# Xenopus tropicalis serpinb5 (Serpin B5) [A0A8J1JRI8]

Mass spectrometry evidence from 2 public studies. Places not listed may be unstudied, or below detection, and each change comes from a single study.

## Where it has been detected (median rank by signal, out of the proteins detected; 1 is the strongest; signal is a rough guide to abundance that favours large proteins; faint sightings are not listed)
• toe tip  #46 of 2300 (1 study)
• back skin  #81 of 2100 (1 study)
• toe tip with claw  #100 of 2100 (1 study)

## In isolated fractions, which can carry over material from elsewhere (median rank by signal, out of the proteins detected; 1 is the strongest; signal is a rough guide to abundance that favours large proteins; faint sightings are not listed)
• skin, stratum corneum  #99 of 1200 (1 study)